Title: ROHU_020117 (Cytochrome heme mitochondrial-like protein) in Labeo rohita

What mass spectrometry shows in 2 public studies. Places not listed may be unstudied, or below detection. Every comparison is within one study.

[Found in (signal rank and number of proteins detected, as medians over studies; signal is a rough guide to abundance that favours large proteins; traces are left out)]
  kidney (Labeo rohita with Edwardsiella tarda) [#410 of 660 (1 study)]
  kidney [#550 of 820 (1 study)]
  intestine [#930 of 2000 (1 study)]